XP_003126410.2, cullin-associated NEDD8-dissociated protein 1, Sus scrofa

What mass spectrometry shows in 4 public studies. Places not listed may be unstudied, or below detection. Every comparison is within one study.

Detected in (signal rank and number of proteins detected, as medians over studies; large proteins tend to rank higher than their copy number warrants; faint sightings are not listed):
maxillary alveolar bone [#260 of 430 (1 study)]
muscle satellite cells [#700 of 2700 (1 study)]
heart [#710 of 1700 (1 study)]
skeletal muscle [#920 of 1800 (2 studies, 830 to 1000)]
skeletal muscle (thigh) [#920 of 1700 (1 study)]